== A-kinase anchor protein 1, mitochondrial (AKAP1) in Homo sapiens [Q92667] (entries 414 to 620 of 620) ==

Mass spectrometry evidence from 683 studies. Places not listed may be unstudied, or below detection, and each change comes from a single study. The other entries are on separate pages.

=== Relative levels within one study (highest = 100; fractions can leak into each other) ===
* MCF7 cells 100, A431 cells 71, BLM cells 50, NCI-H1975 cells 46, down to LPS141 cells 34
* HPAC cells 100, PANC-1 cells 88, MIA PaCa-2 cells 74, SW1990 cells 63, down to Panc 10.05 cells 14
* HepG2 cells 100, K562 cells 91, LNCaP cells 67, A549 cells 39, down to Jurkat cells 9
* HepG2 cells 100, Huh7 cells 68, HuH-1 cells 62, Huh-6 cells 48, down to SNU-182 cells 10
* fractions of HEK293T cells: REEP5-positive ER membrane vesicles 100, whole 51, microsomes 46

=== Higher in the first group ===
* riboflavin-deficient vs 1 µM riboflavin medium, 144 h — human A375 melanoma cells — 1.7x (n=5)
* EBV infection (2 days) vs uninfected — primary B cells isolated from human peripheral blood and cultured — 2.2x (n=3)
* EBV infection (4 days) vs uninfected — primary B cells isolated from human peripheral blood and cultured — 2x (n=3)
* EBV infection (7 days) vs uninfected — primary B cells isolated from human peripheral blood and cultured — 1.7x (n=3)
* EBV infection (14 days) vs uninfected — primary B cells isolated from human peripheral blood and cultured — 1.4x (n=3)
* colorectal cancer tumor vs adjacent normal tissue — colon tissue from colorectal cancer patients — 1.8x (n=45)
* STM METTL3 inhibitor vs DMSO — cultured human cells — 1.3x (n=4)
* neoplastic parenchyma vs histologically healthy acinar parenchyma — microdissected parenchymal regions of pancreas from pancreatic ductal adenocarcinoma patients — 2.6x (n=9)
* narciclasine (24 h) vs DMSO — human HMC3 microglial cells — 1.6x (n=3)
* Torin2 (24 h) vs DMSO — human HMC3 microglial cells — 1.5x (n=3)
* 25 µM mitragynine (24 h) vs DMSO vehicle — human HT-29 colorectal adenocarcinoma cells — 3.2x (n=5)
* 50 µM mitragynine (24 h) vs DMSO vehicle — human HT-29 colorectal adenocarcinoma cells — 2.2x (n=5)
* MERS-CoV infection (24 h) vs mock — human Huh7 hepatoma cells — 1.4x (n=3)
* iPSC 201B7 vs parental dermal fibroblasts — human induced pluripotent stem cells 201B7 vs human dermal fibroblasts HDF1388 in culture — 5.6x (n=3)
* day 11 of differentiation vs day 0 iPSCs — human Ff-I01 iPSCs differentiated into hepatocyte-like cells in 2D culture — 2.3x (n=3)
* day 13 of differentiation vs day 0 iPSCs — human Ff-I01 iPSCs differentiated into hepatocyte-like cells in 2D culture — 3x (n=3)
* day 17 of differentiation vs day 0 iPSCs — human Ff-I01 iPSCs differentiated into hepatocyte-like cells in 2D culture — 2.6x (n=2)
* day 21 of differentiation vs day 0 iPSCs — human Ff-I01 iPSCs differentiated into hepatocyte-like cells in 2D culture — 2.3x (n=3)
* differentiation day 3 (72 h) vs proliferating myoblasts (day -1) — immortalized human KM155C25 skeletal muscle satellite cells — 1.7x (n=3)
* differentiation day 4 (96 h) vs proliferating myoblasts (day -1) — immortalized human KM155C25 skeletal muscle satellite cells — 1.9x (n=3)
* hepatocellular carcinoma vs intrahepatic cholangiocarcinoma on normal liver — fresh-frozen tumour tissue from patients with liver or bile duct cancers — 3.3x (n=6)
* LNCaP prostate cancer cells vs benign RWPE-1 cells, both in MEM — human LNCaP prostate cancer cells vs human RWPE-1 benign prostate epithelial cells — 1.9x (n=3)
* stimulation (anti-CD3/CD28, IL-12, IL-18, 18 h) vs IL-2 only — IL-2 expanded human MAIT cells isolated from blood and cultured — 2.9x (n=4)
* tamoxifen-resistant (TAMR) vs parental, both serum-starved and unstimulated — human MCF7 breast cancer cells — 1.7x (n=3)
* tamoxifen-resistant (TAMR) cells with 4-hydroxytamoxifen vs parental cells in normal medium — human MCF7 breast cancer cells — 2x (n=3)
* TR-57 (150 nM, 48 h) vs DMSO vehicle — human MDA-MB-231 triple-negative breast cancer cells — 1.5x (n=11)
* day 10 vs day 1 of differentiation, with IGF1 — primary human myotubes differentiated in culture from skeletal muscle myoblasts in serum-free medium — 1.8x (n=4)
* 500 nM brequinar (7 days) vs DMSO — human PaTu-8902 pancreatic cancer cells — 1.4x (n=3)
* 5 uM brequinar (7 days) vs DMSO — human PaTu-8902 pancreatic cancer cells — 1.5x (n=3)
* PC3 prostate cancer cells vs benign RWPE-1 cells, both in MEM — human PC3 prostate cancer cells vs human RWPE-1 benign prostate epithelial cells — 1.6x (n=3)
* rosiglitazone vs DMSO (4 days) — in vitro differentiated human SGBS adipocytes — 3.6x (n=4)
* 10 µM BPS vs DMSO (4 days) — in vitro differentiated human SGBS adipocytes — 1.6x (n=4)
* 10 µM TBBPA vs DMSO (4 days) — in vitro differentiated human SGBS adipocytes — 2.4x (n=4)
* 10 µM TBBPS vs DMSO (4 days) — in vitro differentiated human SGBS adipocytes — 2.9x (n=4); this study has 7 more such comparisons
* retinoic acid in 10% FBS for 6 days vs undifferentiated — human SH-SY5Y neuroblastoma cells — 2.1x (n=3)
* chronic vs acute stimulation at day 6 — in vitro stimulated primary human T cells — 4.4x (n=3)

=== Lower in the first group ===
* 2-cell embryo vs germinal vesicle oocyte — human oocytes and preimplantation embryos from clinically discarded material — 3.2x (n=2)
* adrenocortical tumour vs normal adrenal tissue — adrenal gland tissue from children — 1.5x (n=32)
* development group (neonates and infants) vs children and adults — brain microvessels isolated from post-mortem human cortex — 2.5x (n=10)
* day 25 vs day 0 of differentiation — human cerebral organoids derived from stem cells — 1.8x (n=4)
* day 43 vs day 0 of differentiation — human cerebral organoids derived from stem cells — 2.2x (n=4)
* day 70 vs day 0 of differentiation — human cerebral organoids derived from stem cells — 1.8x (n=4)
* day 120 vs day 0 of differentiation — human cerebral organoids derived from stem cells — 2x (n=4)
* doxycycline-induced EWSR1-FLI1 knockdown vs untreated — human CHLA-10 Ewing sarcoma cells with doxycycline-inducible EWSR1-FLI1 shRNA — 2.1x (n=3)
* inflamed Crohn's disease vs non-IBD control — colon mucosa from surgical resections of humans — 1.9x (n=8)
* colorectal adenocarcinoma vs matched benign colonic mucosa — colorectal adenocarcinoma tissue of colorectal cancer patients vs colonic mucosa of colorectal cancer patients — 1.9x (n=15)
* cortical organoids (IDMA medium) vs undifferentiated iPSCs — 10-week cortical organoids differentiated from human induced pluripotent stem cells vs human induced pluripotent stem cells (UCLiOO017-A-1 line) — 5.9x (n=3)
* cortical organoids (BrainPhys medium) vs undifferentiated iPSCs — 10-week cortical organoids differentiated from human induced pluripotent stem cells vs human induced pluripotent stem cells (UCLiOO017-A-1 line) — 18x (n=3)
* embryoid bodies vs iPSCs — embryoid bodies differentiated from human hi12 iPSCs vs human hi12 induced pluripotent stem cells — 2.4x (n=3)
* embryoid body differentiation vs undifferentiated stem cells — embryoid bodies differentiated from human H9 embryonic stem cells vs human H9 embryonic stem cells — 1.6x (n=3)
* embryoid body differentiation vs undifferentiated stem cells — embryoid bodies differentiated from human HS980 embryonic stem cells vs human HS980 embryonic stem cells — 1.7x (n=3)
* doxycycline-induced EWSR1-FLI1 knockdown vs untreated — human EW-1 Ewing sarcoma cells with doxycycline-inducible EWSR1-FLI1 shRNA — 1.6x (n=3)
* TM9SF2 knockdown vs non-targeting shRNA control — human H460 lung cancer cells — 2x (n=3)
* TGFB1 (10 ng/mL, 48 h) vs untreated — human HCCLM3 hepatocellular carcinoma cells — 2.1x (n=3)
* GTPBP8 knockout vs wild type — mitochondria isolated from human HEK293 cells — 1.6x (n=3)
* chronic heat stress 39 °C for 4 days vs 37 °C, Hsp90α knockout — human HEK293T cells — 2x (n=3)
* cysteine-free medium vs complete medium (24 h) — human HEK293T cells — 2x (n=4)
* HNF4A DNA-binding domain deletion vs wild type, at day 9 — hepatic progenitor cells (day 9 of differentiation) derived from human embryonic stem cells — 6.4x (n=4)
* HNF4A SUMO consensus motif mutant (K365R, D367A) vs wild type, at day 9 — hepatic progenitor cells (day 9 of differentiation) derived from human embryonic stem cells — 1.8x (n=4)
* HNF4A DNA-binding domain deletion vs wild type, at day 16 — immature hepatocytes (day 16 of differentiation) derived from human embryonic stem cells — quantified only in Day 16 WT (n=4)
* serum-free substitute vs fetal bovine serum at seeding, 3 weeks culture — 3D spheroids of primary human hepatocytes — 2.2x (n=4)
* DMAG-17 (3 days) vs untreated — proliferative early-passage human IMR90 lung fibroblasts — 1.9x (n=3)
* induced hepatocytes vs iPSCs, both control — induced hepatocytes differentiated from human iPSCs in culture vs human induced pluripotent stem cells — 1.5x (n=5)
* day 1 vs day 0 of neuronal differentiation — H9 human embryonic stem cells differentiating into induced neurons by NGN2 induction — 1.5x (n=2)
* day 2 vs day 0 of neuronal differentiation — H9 human embryonic stem cells differentiating into induced neurons by NGN2 induction — 2.1x (n=2)
* day 4 vs day 0 of neuronal differentiation — H9 human embryonic stem cells differentiating into induced neurons by NGN2 induction — 2.2x (n=2)
* day 6 vs day 0 of neuronal differentiation — H9 human embryonic stem cells differentiating into induced neurons by NGN2 induction — 2.1x (n=2); this study has 3 more such comparisons
* day 7 of neuronal induction vs undifferentiated iPSCs — human iPSC-derived cells carrying doxycycline-inducible NGN2, cultured feeder-free — 1.5x (n=3)
* day 14 of neuronal induction vs undifferentiated iPSCs — human iPSC-derived cells carrying doxycycline-inducible NGN2, cultured feeder-free — 1.9x (n=3)
* iPSC-derived endothelial cells (day 21) vs undifferentiated iPSCs — human iPSC-derived endothelial cells vs human induced pluripotent stem cells — 4x (n=3)
* day 17 of differentiation vs day 0 — human induced pluripotent stem cells differentiated into keratinocytes in culture — 3.1x (n=5)
* day 3 of neuronal differentiation vs undifferentiated iPSCs — human KOLF2.1J iPSCs differentiated into neurons in culture — 2.7x (n=5)
* day 21 of neuronal differentiation vs undifferentiated iPSCs — human KOLF2.1J iPSCs differentiated into neurons in culture — 1.5x (n=5)
* day 28 of neuronal differentiation vs undifferentiated iPSCs — human KOLF2.1J iPSCs differentiated into neurons in culture — 1.5x (n=5)
* day 1 vs day 0 of doxycycline-induced NGN3 differentiation — human NGN3-inducible iPSC-derived neurons (NGN3m line) differentiated in culture — 1.6x (n=3)
* day 3 vs day 0 of doxycycline-induced NGN3 differentiation — human NGN3-inducible iPSC-derived neurons (NGN3m line) differentiated in culture — 2.4x (n=3)
* day 5 vs day 0 of doxycycline-induced NGN3 differentiation — human NGN3-inducible iPSC-derived neurons (NGN3m line) differentiated in culture — 1.6x (n=3)
* day 4 of differentiation vs day 0 iPSCs — human Ff-I01 iPSCs differentiated into hepatocyte-like cells in 2D culture — 2.3x (n=2)
* day 7 of differentiation vs day 0 iPSCs — human Ff-I01 iPSCs differentiated into hepatocyte-like cells in 2D culture — 1.7x (n=3)
* aortic valve stenosis vs mitral valve regurgitation — left ventricular myocardial tissue of human adults — 1.8x (n=17)
* lymphocyte-rich hepatocellular carcinoma vs adjacent normal tissue — formalin-fixed paraffin-embedded liver tissue from patients with hepatocellular carcinoma — 2.5x (n=13)
* CL1-5 cell line vs CL1-0 cell line — membrane proteins from human lung adenocarcinoma cell lines — 1.7x (n=3)
* TGF-β1 (10 days) vs untreated — human MCF10A cells — 1.7x (n=2)
* long-term estrogen-deprived (LTED) cells in their own estrogen-free medium vs parental cells in normal medium — human MCF7 breast cancer cells — 1.5x (n=3)
* long-term estrogen deprivation vs parental regular medium — human MCF7 breast cancer cells — 1.9x (n=3)
* palbociclib (7 days) vs DMSO, in serum-containing medium — human MDA-MB-231 breast cancer cells — 1.4x (n=2)
* doxycycline-induced EWSR1-FLI1 knockdown vs untreated — human MHH-ES-1 Ewing sarcoma cells with doxycycline-inducible EWSR1-FLI1 shRNA — 2.6x (n=3)
* dexamethasone plus spironolactone 10 µM vs solvent control — human MM1.S multiple myeloma cells — 1.8x (n=4)
* 100 nM crenolanib vs DMSO control — human MOLM-14 acute myeloid leukemia cells — 1.5x (n=3)
* ONECUT2 induction with doxycycline vs uninduced — human NCI-H510 small cell lung cancer cells with doxycycline-inducible ONECUT2 — 1.7x (n=4)
* doxycycline-induced EWSR1-FLI1 knockdown vs untreated — human RD-ES Ewing sarcoma cells with doxycycline-inducible EWSR1-FLI1 shRNA — 3.4x (n=3)
* day 3 vs day 0 of neuronal induction, 2D culture — human ReNcell neural stem cells differentiated into neurons — 1.7x (n=2)
* palbociclib alone (enlarged) vs palbociclib plus Torin1 for 6 days — human RPE1 cells arrested in G1 with palbociclib — 1.5x (n=3)
* heterozygous USP7 knockout vs wild type, undifferentiated — human SH-SY5Y neuroblastoma cells — 1.7x (n=3)
* FT671 vs DMSO, undifferentiated — human SH-SY5Y neuroblastoma cells — 2.2x (n=3)
* 10-fold excess cysteine vs complete medium (24 h) — human SKBR3 cells — 1.9x (n=3)
* doxycycline-induced EWSR1-FLI1 knockdown vs untreated — human SK-ES-1 Ewing sarcoma cells with doxycycline-inducible EWSR1-FLI1 shRNA — 1.5x (n=3)
* 4 days vs 0 min of differentiation — human pluripotent stem cells differentiating into cerebral organoids — 1.3x (n=4)
* 8 days vs 0 min of differentiation — human pluripotent stem cells differentiating into cerebral organoids — 1.4x (n=4)
* PMA-differentiated M0 macrophages vs undifferentiated THP-1 monocytes — PMA-differentiated human THP-1 macrophages vs human THP-1 cells — 1.7x (n=3)
* 2% DMSO vs N2B27 medium without DMSO — human naive pluripotent stem cells differentiated in 2D culture toward trophectoderm — 1.8x
* TA shRNA knockdown vs wild type (10 days) — human WaGa Merkel cell carcinoma cells — 1.9x (n=3)
* etoposide-resistant WERI-ETOR vs parental WERI-RB1 — human WERI-RB1 retinoblastoma cells — 1.7x (n=5)
* aging vs control — human WI-38 fibroblast cells — 1.4x

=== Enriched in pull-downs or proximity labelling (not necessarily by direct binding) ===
* FLAG-SPSB1 pull-down vs empty vector pull-down — anti-FLAG pull-downs from human 293FT cells — quantified only in SPSB1 bait (n=4)
* APEX-KCNK3 pull-down vs YFP or empty-vector control — streptavidin pull-downs of biotinylated proteins from human cells expressing APEX constructs — quantified only in APEX-KCNK3 (n=3)
* SH-SZT2 pull-down (starved) vs SH-GFP pull-down — anti-Strep pull-downs from human HEK293 Flp-In T-REx cells inducibly expressing SH-tagged bait — quantified only in SZT2 starved (n=6)
* MICU1-BioID2 with biotin vs BioID2 alone with biotin — streptavidin pull-downs of biotinylated proteins from MICU1-knockout human HEK293 cells expressing MICU1-BioID2 vs streptavidin pull-downs of biotinylated proteins from MICU1-knockout human HEK293 cells expressing BioID2 alone — 2.3x (n=2)
* GTPBP8-BirA* vs mitochondrial targeting sequence-BirA* control — streptavidin pull-downs of biotinylated proteins from mitochondria of human HEK293 Flp-In T-REx cells expressing BirA* fusions — 3.5x (n=3)
* GTPBP8 S124A-BirA* vs mitochondrial targeting sequence-BirA* control — streptavidin pull-downs of biotinylated proteins from mitochondria of human HEK293 Flp-In T-REx cells expressing BirA* fusions — 3.7x (n=3)
* FLAG-TOM20 pull-down vs control pull-down — anti-FLAG pull-downs of mitochondria from human HEK293 Flp-In T-REx cells — 9.9x (n=4)
* HA-miniTurboID-DPP9 S730A pull-down vs cells without bait, both with thapsigargin — streptavidin pull-downs of biotinylated proteins from human HEK293 DPP9 knockout Flp-In T-REx cells — quantified only in mTB-DPP9 S730A bait (n=2)
* wild-type PKA C alpha pull-down vs negative control — anti-FLAG pull-downs from human HEK293 cells — quantified only in PKA Ca WT (n=2)
* active ARL5B (Q70L) bait vs BioID2 alone — NeutrAvidin pull-downs of biotinylated proteins from human HEK293T cells expressing mitochondria-targeted BioID2 fusions — 2.1x (n=3)
* BirA*-LSD1 pull-down vs BirA*-NLS — streptavidin pull-downs from human HEK293T cells transiently expressing BirA* fusion proteins — 3.3x (n=3)
* HDAC1-BirA* pull-down vs BirA*-NLS — streptavidin pull-downs from human HEK293T cells transiently expressing BirA* fusion proteins — 5.4x (n=3)
* BirA*-CoREST1 pull-down vs BirA*-NLS — streptavidin pull-downs from human HEK293T cells transiently expressing BirA* fusion proteins — 3.3x (n=3)
* BirA*-PHF21A pull-down vs BirA*-NLS — streptavidin pull-downs from human HEK293T cells transiently expressing BirA* fusion proteins — 4.9x (n=3)
* organic solvent extraction of cross-linked nucleic acid-protein complexes vs total cell lysate — human 293T cells — 9.1x (n=3)
* APEX2-SEC12 vs APEX2 alone, in parental cells — human 293T cells expressing APEX2 alone or APEX2-tagged ER exit site components — quantified only in PAR SEC12 (n=4)
* APEX2-SEC13 vs APEX2 alone, in parental cells — human 293T cells expressing APEX2 alone or APEX2-tagged ER exit site components — quantified only in PAR SEC13 (n=4)
* APEX2-SEC23B vs APEX2 alone, in parental cells — human 293T cells expressing APEX2 alone or APEX2-tagged ER exit site components — quantified only in PAR SEC23B (n=4)
* APEX2-SEC24A vs APEX2 alone, in parental cells — human 293T cells expressing APEX2 alone or APEX2-tagged ER exit site components — quantified only in PAR SEC24A (n=4); this study has 8 more such comparisons
* wild-type TTP-APEX2 pull-down vs GFP-APEX2 control — streptavidin pull-downs of APEX2-labelled proteins from doxycycline-induced human HEK293T cells expressing APEX2 fusion constructs — 2.2x (n=3)
* BioID2-LRRK2 pull-down vs BioID2 tag alone — BioID2 streptavidin pull-downs from human HEK293T cells — 5.1x (n=9)
* TOMM22-FLAG pull-down vs empty vector pull-down, both after tBu-PhoX crosslinking — anti-FLAG pull-downs from mitochondria of human HEK293T cells — 26x (n=5)
* BBS6-GFP pull-down vs GFP alone — anti-GFP pull-downs from human HEK293T cells transfected with GFP constructs — quantified only in BBS6 bait (n=4)
* wild-type SGTA-BioID2 vs Myc-BioID2 — streptavidin pull-downs of biotinylated proteins from SGTA-knockout human HepG2 cells expressing BioID2 fusions — 3x (n=3)
* POU5F1B-HA pull-down vs GFP control — anti-HA pull-downs from human HT29 colorectal cancer cells with doxycycline-induced transgene — quantified only in HT29 POU5F1B (n=3)
* APEX2-CCNF biotinylation with biotin-phenol vs without biotin-phenol — streptavidin pull-downs from human SH-SY5Y cells stably expressing myc-APEX2-CCNF — quantified only in with biotin-phenol (n=3)
* APEX2-ULK1-K46I vs APEX2 alone, both tethered to mitochondria — APEX2 proximity-labelling streptavidin pull-downs from human U2OS Flp-In T-REx cells expressing mitochondria-anchored FRB-FIS1 — 3.1x (n=3)

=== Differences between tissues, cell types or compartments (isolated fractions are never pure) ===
* late vs early endosomes, infected without amphotericin B — Homo sapiens A549 cells — 1.8x lower (n=3)
* cancer-associated fibroblasts vs cancer cell lines — Homo sapiens — 3x lower (n=3)
* membrane/organelle fraction vs cytosol, resting cells — Homo sapiens CD4+ T cells — 3.2x higher (n=3)
* fibroblasts vs iPSCs — Homo sapiens — 2.9x lower (n=3)
* foreskin fibroblasts vs H9 embryonic stem cells — Homo sapiens — 1.6x lower (n=3)
* foreskin fibroblasts vs HS980 embryonic stem cells — Homo sapiens — 1.9x lower (n=3)
* HepG2 cells vs PH5CH hepatocytes — Homo sapiens — 4.5x higher (n=3)
* HT-29 cells vs iPSCs — Homo sapiens — 1.3x higher (n=3)
* neurites vs somata, wild-type ZNF804A — Homo sapiens iPSC-derived cortical neurons — 1.8x lower (n=5)
* liver sinusoidal endothelial cells vs hepatocytes — Homo sapiens — 47x lower (n=3)
* RKO cells vs iPSCs — Homo sapiens — 1.9x higher (n=3)

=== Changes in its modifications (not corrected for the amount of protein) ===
* S105 phosphorylation (Q92667): 10% serum (10 min) vs untreated — human cardiac myocytes (HCM) in culture — 16x lower (n=4)
* S107 phosphorylation (Q92667): 10% serum (10 min) vs untreated — human cardiac myocytes (HCM) in culture — 4.4x higher (n=4)
* S107 phosphorylation (Q92667): 10% serum (10 min) vs untreated — human DLD-1 cells — 3.9x higher (n=4)
* S107 phosphorylation (Q92667): 10% serum (10 min) vs untreated — human HaCaT cells — 2.8x higher (n=4)
* S107 phosphorylation (Q92667): 10% serum (10 min) vs untreated — human ML-1 cells — 57x higher (n=4)
* S107 phosphorylation (Q92667): cisplatin for 24 h vs untreated, V5 control cells — human OVCAR5 ovarian cancer cells — 1.7x lower (n=4)
* S107 phosphorylation (Q92667): cisplatin for 24 h vs untreated, V5-CT45 cells — human OVCAR5 ovarian cancer cells — 1.7x lower (n=4)
* S107 phosphorylation (Q92667): USP7 inhibitor (2 h) vs untreated — human retinal pigment epithelial cells — 1.5x lower (n=3)
* S107 phosphorylation (Q92667): okadaic acid vs untreated — human retinal pigment epithelial cells — 1.3x higher (n=3)
* S107 phosphorylation (Q92667): DYRK1A(WT)-SFB overexpression vs parental — human RPE-1 retinal pigment epithelial cells — 1.9x lower (n=4)
* S107 phosphorylation (Q92667): kinase-dead DYRK1A(K188R)-SFB vs wild-type DYRK1A-SFB overexpression — human RPE-1 retinal pigment epithelial cells — 1.5x higher (n=4)
* S108 phosphorylation (Q92667): 10% serum (10 min) vs untreated — human cardiac myocytes (HCM) in culture — 18x higher (n=4)
* S142 phosphorylation (Q92667): okadaic acid vs untreated — human retinal pigment epithelial cells — 1.8x higher (n=3)
* S150 phosphorylation (Q92667): MRTX1257 (24 h) vs DMSO — human NCI-H358 lung cancer cells — 1.6x lower (n=4)
* S150 phosphorylation (Q92667): DYRK1B-SFB overexpression (doxycycline, 36 h) vs DYRK1B control line — human RPE1 epithelial cells — 1.5x lower (n=2)
* S151 phosphorylation (Q92667): 30 min anti-IgM stimulation vs unstimulated, both with DMSO solvent — human BL-2 Burkitt lymphoma cells — 2.6x higher (n=2)
* S151 phosphorylation (Q92667): 10% serum (10 min) vs untreated — human BT-474 cells — 1.7x higher (n=4)
* S151 phosphorylation (Q92667): bFGF (50 ng/ml, 5 min) vs PBS, both with Prostetin pretreatment — human D425 medulloblastoma cells — 1.3x higher (n=3)
* S151 phosphorylation (Q92667): 10% serum (10 min) vs untreated — human DLD-1 cells — 2.7x higher (n=4)
* S151 phosphorylation (Q92667): MRTX1257 (24 h) vs DMSO — human NCI-H358 lung cancer cells — 2.4x lower (n=4)
* S151 phosphorylation (Q92667): 10% serum (10 min) vs untreated — human HepG2 cells — 1.6x higher (n=4)
* S151 phosphorylation (Q92667): FGF4 (1 h) vs untreated — human MCF-7 breast cancer cells — 2.1x higher (n=3)
* S151 phosphorylation (Q92667): 10% serum (10 min) vs untreated — human ML-1 cells — 1.7x higher (n=4)
* S151 phosphorylation (Q92667): brigatinib (2.5 µM, 1 h) vs untreated — human OVCAR-8 ovarian cancer cells — 1.5x lower (n=3)
* S151 phosphorylation (Q92667): brigatinib (2.5 µM, 24 h) vs untreated — human OVCAR-8 ovarian cancer cells — 1.4x lower (n=3)
* S151 phosphorylation (Q92667): vvDD-IL2 vaccinia virus infection vs mock — human PANC-1 pancreatic carcinoma cells — 2.3x higher (n=4)
* S151 phosphorylation (Q92667): MRTX1257 (24 h) vs DMSO — human SW837 colorectal cancer cells — 1.7x lower (n=4)
* S151 phosphorylation (Q92667): lipid-tethered Siglec-9 glycopolypeptide vs vehicle, both with LPS for 5 min — CMAS knockout THP-1 macrophages stimulated with LPS — 2.1x higher (n=3)
* S169 phosphorylation (Q92667): 30 min anti-IgM stimulation vs unstimulated, both with DMSO solvent — human BL-2 Burkitt lymphoma cells — 1.7x lower (n=2)
* S169 phosphorylation (Q92667): cisplatin for 24 h vs untreated, V5 control cells — human OVCAR5 ovarian cancer cells — quantified only in V5 untreated (n=4)
* S248 and/or S249 and/or S250 phosphorylation (Q92667): DYRK1B-SFB overexpression (doxycycline, 36 h) vs DYRK1B control line — human RPE1 epithelial cells — 2.6x higher (n=2)
* S429 phosphorylation (Q92667): MRTX1257 (72 h) vs DMSO — human NCI-H358 lung cancer cells — 1.8x lower (n=4)
* S429 phosphorylation (Q92667): cisplatin for 24 h vs untreated, V5 control cells — human OVCAR5 ovarian cancer cells — 1.9x lower (n=4)
* S429 phosphorylation (Q92667): cisplatin for 24 h vs untreated, V5-CT45 cells — human OVCAR5 ovarian cancer cells — 2.3x lower (n=4)
* S429 phosphorylation (Q92667): 4 days vs 0 min of differentiation — human pluripotent stem cells differentiating into cerebral organoids — 2.1x lower (n=4)
* S429 phosphorylation (Q92667): 8 days vs 0 min of differentiation — human pluripotent stem cells differentiating into cerebral organoids — 2.4x lower (n=4)
* S429 phosphorylation (Q92667): MRTX1257 (72 h) vs DMSO — human SW837 colorectal cancer cells — 1.6x lower (n=4)
* S444 phosphorylation (Q92667): MRTX1257 (24 h) vs DMSO — human NCI-H358 lung cancer cells — 1.6x lower (n=4)
* S444 phosphorylation (Q92667): ZNF217 knockout vs wild type — human RC-K8 lymphoma cell clones — 2x lower (n=4)
* S444 phosphorylation (Q92667): USP7 inhibitor (2 h) vs untreated — human retinal pigment epithelial cells — 1.4x lower (n=3)
* S444 phosphorylation (Q92667): okadaic acid vs untreated — human retinal pigment epithelial cells — 1.3x lower (n=3)
* S444 phosphorylation (Q92667): 4 days vs 0 min of differentiation — human pluripotent stem cells differentiating into cerebral organoids — 1.7x lower (n=4)
* S444 phosphorylation (Q92667): 8 days vs 0 min of differentiation — human pluripotent stem cells differentiating into cerebral organoids — 1.7x lower (n=4)
* S445 phosphorylation (Q92667): MRTX1257 (24 h) vs DMSO — human NCI-H358 lung cancer cells — 1.8x lower (n=4)
* S445 phosphorylation (Q92667): MRTX1257 (24 h) vs DMSO — human MIA PaCa-2 pancreatic cancer cells — 2.5x lower (n=4)
* S445 phosphorylation (Q92667): cisplatin for 24 h vs untreated, V5 control cells — human OVCAR5 ovarian cancer cells — 1.9x lower (n=4)
* S445 phosphorylation (Q92667): cisplatin for 24 h vs untreated, V5-CT45 cells — human OVCAR5 ovarian cancer cells — 2.1x lower (n=4)
* S445 phosphorylation (Q92667): copanlisib (24 h) vs vehicle control (24 h) — human pancreatic ductal adenocarcinoma cells — 2.1x lower (n=3)
* S445 phosphorylation (Q92667): copanlisib plus subasumstat (24 h) vs vehicle control (24 h) — human pancreatic ductal adenocarcinoma cells — 1.8x lower (n=3)
* S445 phosphorylation (Q92667): USP7 inhibitor (2 h) vs untreated — human retinal pigment epithelial cells — 1.4x lower (n=3)
* S445 phosphorylation (Q92667): 4 days vs 0 min of differentiation — human pluripotent stem cells differentiating into cerebral organoids — 2x lower (n=4)
* S445 phosphorylation (Q92667): 8 days vs 0 min of differentiation — human pluripotent stem cells differentiating into cerebral organoids — 1.9x lower (n=4)
* S445 phosphorylation (Q92667): MRTX1257 (24 h) vs DMSO — human SW837 colorectal cancer cells — 3.5x lower (n=4)
* S592 phosphorylation (Q92667): 10% serum (10 min) vs untreated — human DLD-1 cells — 14x higher (n=4)
* S592 phosphorylation (Q92667): cisplatin for 24 h vs untreated, V5 control cells — human OVCAR5 ovarian cancer cells — quantified only in V5 cisplatin 24h (n=4)
* S592 phosphorylation (Q92667): vvDD-IL2 vaccinia virus infection vs mock — human PANC-1 pancreatic carcinoma cells — 1.8x higher (n=4)
* S592 phosphorylation (Q92667): LB-100 (4 µM, 12 h) vs untreated — human SW-480 colorectal adenocarcinoma cells — 2.1x higher (n=4)
* S600 phosphorylation (Q92667): vvDD-IL2 vaccinia virus infection vs mock — human PANC-1 pancreatic carcinoma cells — 1.9x higher (n=4)
* T533 phosphorylation (Q92667): 4 days vs 0 min of differentiation — human pluripotent stem cells differentiating into cerebral organoids — 1.7x lower (n=4)
* T533 phosphorylation (Q92667): 8 days vs 0 min of differentiation — human pluripotent stem cells differentiating into cerebral organoids — 1.6x lower (n=4)